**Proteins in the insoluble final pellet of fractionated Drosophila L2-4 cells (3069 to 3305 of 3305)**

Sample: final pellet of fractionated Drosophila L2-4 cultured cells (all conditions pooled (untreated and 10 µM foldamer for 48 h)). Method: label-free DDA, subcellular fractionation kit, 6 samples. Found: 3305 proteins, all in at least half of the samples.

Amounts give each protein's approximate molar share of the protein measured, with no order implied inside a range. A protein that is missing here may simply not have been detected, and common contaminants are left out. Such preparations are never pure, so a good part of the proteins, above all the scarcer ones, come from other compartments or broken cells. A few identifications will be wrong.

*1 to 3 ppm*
* Aats-ser Seryl-tRNA synthetase
* Abcd1 ATP-binding cassette sub-family D member 1
* Acox3 Acyl-coenzyme A oxidase
* Alp12 Alkaline phosphatase
* alpha-Man-Ib alpha-1,2-Mannosidase
* Apoltp Apolipoprotein lipid transfer particle
* APP-BP1 Nedd8-activating enzyme E1 regulatory subunit
* Aps Aps, isoform A
* armi Probable RNA helicase armi
* Arp10 Actin-related protein 10, isoform A
* AsnS Asparagine synthetase [glutamine-hydrolyzing]
* Atg9 Autophagy-related protein 9
* aub Protein aubergine
* aux Auxilin, isoform C
* barc Barricade, isoform A
* BcDNA.LD29892 SET and MYND domain-containing protein 4
* BEST:GH22856 Glycogen debrancher
* botv Exostosin-3
* Bruce BIR repeat containing ubiquitin-conjugating enzyme, isoform C
* c11.1 C11.1, isoform A
* car Vacuolar protein sorting-associated protein 33A
* Cfp1 CXXC-type zinc finger protein 1
* CG10057 LD36051p
* CG11572 Uncharacterized protein, isoform B
* CG17683 Probable cytosolic Fe-S cluster assembly factor CG17683
* CG2144-RA GPI ethanolamine phosphate transferase 2
* CG30279 GH11358p
* CG3038-RB Hexosyltransferase
* CG3430 Mini-chromosome maintenance complex-binding protein
* CG4853-RA Uncharacterized protein, isoform C
* CG5608-RA Protein VAC14 homolog
* CG5741 Uncharacterized protein, isoform A
* CG7194 Cyclic GMP-AMP synthase-like protein
* CG8135 LMBR1 domain-containing protein 2 homolog
* CG8858 Proteasome-associated protein ECM29 homolog
* CG9153-RB HECT and RLD domain containing E3 ubiquitin ligase 4, isoform A
* CG9545 Uncharacterized protein, isoform B
* Chd3 Chromodomain-helicase-DNA-binding protein 3
* cnk Connector enhancer of KSR protein CNK
* Cog3 Conserved oligomeric Golgi complex subunit 3
* Cog6 Conserved oligomeric Golgi complex subunit 6
* cos Kinesin-like protein costa
* CRAT Carnitine O-Acetyl-Transferase, isoform E
* CT18477 GH08155p
* Ctl1 Choline transporter-like 1
* Cul5 Cullin 5
* CycT Cyclin-T
* Cyp6a8 Cytochrome P450 6a8
* d3635 2',5'-phosphodiesterase 12
* DCTN4-p62 Dynactin 4, p62 subunit
* defl Integrator complex subunit 7
* dgt5 Augmin complex subunit dgt5
* Dmel\CG10413 Solute carrier family 12 member 9
* Dmel\CG10914 RE23670p
* Dmel\CG10949 GH22016p
* Dmel\CG13671 GH24192p
* Dmel\CG13907 GH22266p
* Dmel\CG14200 Uncharacterized protein, isoform C
* Dmel\CG15814 FI05221p
* Dmel\CG1637 Purple acid phosphatase
* Dmel\CG1824 Mitochondrial potassium channel ATP-binding subunit
* Dmel\CG18596 LP02352p
* Dmel\CG31223 HIT-type domain-containing protein
* Dmel\CG31689 FI05237p
* Dmel\CG3511 peptidylprolyl isomerase
* Dmel\CG3520 FI21439p1
* Dmel\CG42672 Ankyrin repeat-rich membrane spanning, isoform L
* Dmel\CG5292 RE41712p
* Dmel\CG7565 FI19480p1
* Dmel\CG7737 LD46713p
* Dmel\CG8187 LD35843p
* Dmel\CG9578 TIP41-like protein
* dmt Protein dalmatian
* dsh Segment polarity protein dishevelled
* E(z) Histone-lysine N-methyltransferase E(z)
* Edem1 alpha-1,2-Mannosidase
* elF-4A Uncharacterized protein, isoform C
* EMSY BRCA2-interacting transcriptional repressor EMSY
* Esyt2 Extended synaptotagmin-like protein 2, isoform A
* GatB Glutamyl-tRNA(Gln) amidotransferase subunit B, mitochondrial
* Gk Glycerol kinase
* Gle1 mRNA export factor Gle1
* Glt Glutactin
* Graf Rho GTPase-activating protein Graf
* Grip84 Gamma-tubulin complex component 2 homolog
* Grip91 Gamma-tubulin complex component 3
* GstO1 Glutathione S transferase O1
* GstZ1 Probable maleylacetoacetate isomerase 1
* Hel89B Helicase 89B, isoform B
* Hsp70Aa/Hsp70Ab/Hsp70Bbb/… Major heat shock 70 kDa protein Aa
* Ids Iduronate 2-sulfatase
* IKKbeta Inhibitor of nuclear factor kappa-B kinase subunit beta
* IntS1 Integrator complex subunit 1
* IntS2 Integrator complex subunit 2
* IntS9 Integrator complex subunit 9
* jnj Java no jive
* kug Fat-like cadherin-related tumor suppressor homolog
* l(2)37Cd Lethal (2) 37Cd
* l(3)05822 LD44138p
* l(3)76BDm FI18195p1
* LanB1 Laminin subunit beta-1
* Liprin-alpha LD33094p
* Lrch Leucine-rich repeat and calponin homology domain-containing protein
* Madm Nuclear receptor-binding protein homolog
* mbc Myoblast city, isoform B
* mbt Serine/threonine-protein kinase PAK mbt
* MESR6 LD22716p
* Mettl2 tRNA N(3)-methylcytidine methyltransferase Mettl2
* mew Integrin alpha-PS1
* Mis12 Mis12
* mldr Mitochondrial ribonuclease P catalytic subunit
* mmy Mummy, isoform B
* mop Myopic
* mtTFB1 Dimethyladenosine transferase 1, mitochondrial
* NdufAF1 Complex I intermediate-associated protein 30, mitochondrial
* neb LP17758p
* NELF-B Negative elongation factor B
* nonA-l Protein no-on-transient A
* Ocrl Phosphoinositide 5-phosphatase
* Odj LD33778p
* Orc1 Origin recognition complex subunit 1
* p120ctn Adherens junction protein p120
* Paf-AHalpha Platelet-activating factor acetylhydrolase IB subunit beta homolog
* Pcif1 FI17508p1
* Pde11 Dual 3',5'-cyclic-AMP and -GMP phosphodiesterase 11
* Pez Pez, isoform A
* PheRS-m Probable phenylalanine--tRNA ligase, mitochondrial
* Pi3K21B Pi3K21B, isoform B
* PlexB Plexin-B
* PolE1 DNA polymerase epsilon catalytic subunit 1
* Ptp69D Tyrosine-protein phosphatase 69D
* Pus7 Pseudouridylate synthase 7 homolog
* Qsox1 Sulfhydryl oxidase
* R5_2R:11947059..11948303 LD33689p
* RalGPS LD24677p
* rdog LD17001p
* Reck FI21605p1
* Rel Nuclear factor NF-kappa-B p110 subunit
* RhoGAP19D Rho GTPase activating protein at 19D, isoform B
* RhoGAP5A Rho GTPase activating protein at 5A, isoform B
* rno PHD finger protein rhinoceros
* rogdi Protein rogdi
* rudhira Rudhira, isoform C
* S6kII Non-specific serine/threonine protein kinase
* Sec6 Exocyst complex component 3
* Sec71 LD29171p
* Sema2a Semaphorin-2A
* Sin Sex-lethal interactor, isoform C
* sls Titin
* Snx21 Sorting nexin 21, isoform B
* Sou GH10162p
* sov Small ovary, isoform A
* Spc105R Spc105-related, isoform A
* spg Sponge, isoform D
* stmA Protein EFR3 homolog cmp44E
* sud1 Prolyl 3-hydroxylase sudestada1
* sws Neuropathy target esterase sws
* Tmf FI19713p1
* Tre1 Protein trapped in endoderm-1
* Ufd4 E3 ubiquitin-protein ligase Ufd4
* Usp20-33 Ubiquitin carboxyl-terminal hydrolase
* Usp8 Ubiquitin carboxyl-terminal hydrolase
* Vang Vang-like protein
* vap GH13542p
* Vps45 Vacuolar protein sorting-associated protein 45
* wdp Protein windpipe
* Wdr92 IP21091p
* zfh2 Zinc finger protein 2
* ZnT41F LD05335p

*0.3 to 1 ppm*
* AOX1 Aldehyde oxidase 1
* Apc APC-like, isoform C
* APC4 Anaphase-promoting complex subunit 4
* asl Asterless
* Asun Protein asunder
* Atg2 Autophagy-related 2, isoform A
* B4 B4, isoform A
* BoYb Putative ATP-dependent RNA helicase BoYb
* c12.2 C12.2, isoform A
* cact NF-kappa-B inhibitor cactus
* Cdc16 Cell division cycle 16
* CenG1A Centaurin-gamma-1A
* CG10162 Tr-type G domain-containing protein
* CG12056 Neuferricin homolog
* CG18479 protein-tyrosine-phosphatase
* CG2990-RB DNA replication ATP-dependent helicase/nuclease
* CG5521 Probable Rho GTPase-activating protein CG5521
* CG6550 Threonylcarbamoyladenosine tRNA methylthiotransferase
* cmet CENP-meta, isoform F
* Cog4 Conserved oligomeric Golgi complex subunit 4
* Ctl2 Choline transporter-like 2
* Cyp12d1-d/Cyp12d1-p Probable cytochrome P450 12d1 distal, mitochondrial
* Dcr-1 Endoribonuclease Dcr-1
* Dmel\CG12237 LP01149p
* Dmel\CG13605 LP20373p
* Dmel\CG1582 Putative ATP-dependent RNA helicase DHX57
* Dmel\CG30069 SAXO downstream of blistered
* Dmel\CG3744 Uncharacterized protein, isoform E
* dMEMO Protein MEMO1
* Dys Dystrophin, isoforms A/C/F/G/H
* Edem2 alpha-1,2-Mannosidase
* EG:34F3.4 HEAT repeat-containing protein 6
* fdl Probable beta-hexosaminidase fdl
* frc UDP-sugar transporter UST74c
* gry Trafficking protein particle complex subunit 11
* Ino80 Chromatin-remodeling ATPase INO80
* Jarid2 Jumonji, AT rich interactive domain protein 2
* Klp67A Kinesin-like protein at 67A, isoform A
* l(2)k14710 Tetratricopeptide repeat domain 7, isoform B
* MED23 Mediator of RNA polymerase II transcription subunit 23
* mgl Megalin, isoform A
* mib2 RING-type E3 ubiquitin transferase
* mIF2 FI21480p1
* mRNA-cap mRNA-capping enzyme
* mTor Serine/threonine-protein kinase mTor
* Nnf1a Nnf1a
* nxf2 Nuclear RNA export factor 2
* ocm Over compensating males, isoform A
* pcm 5-3 exoribonuclease 1
* Rab3GAP1 Rab3 GTPase-activating protein catalytic subunit
* Ranbp16 Ran-binding protein 16
* RasGAP1 GTPase-activating protein
* Rtel1 Regulator of telomere elongation helicase 1 homolog
* Sas-4 Spindle assembly abnormal 4
* tapas MIP19735p
* Tfb1 General transcription factor IIH subunit 1
* Tpst Protein-tyrosine sulfotransferase
* Ttd14 TRPL translocation defect protein 14
* tud Protein tudor
* Vav Protein vav
* vret Protein vreteno
* Zif LD25151p
* Zir LD20667p

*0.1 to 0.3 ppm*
* CG1295 Uncharacterized protein, isoform C
* lgs Protein BCL9 homolog
* LRP1 LDL receptor protein 1, isoform G
* Mhcl Myosin heavy chain-like, isoform F
* Parp Poly [ADP-ribose] polymerase